## Chaetomium thermophilum CTHT_0050940 Protein phosphatase 2C homolog 2

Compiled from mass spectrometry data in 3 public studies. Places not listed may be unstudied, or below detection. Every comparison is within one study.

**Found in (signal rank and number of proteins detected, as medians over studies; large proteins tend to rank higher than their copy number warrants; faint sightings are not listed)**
mycelium — no. 520 of 3700 (1 study)
cultured cells — no. 800 of 5000 (1 study)

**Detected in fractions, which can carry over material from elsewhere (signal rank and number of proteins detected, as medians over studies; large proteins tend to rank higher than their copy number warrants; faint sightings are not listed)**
cultured cells, high-molecular-weight SEC fractions — no. 360 of 3000 (1 study)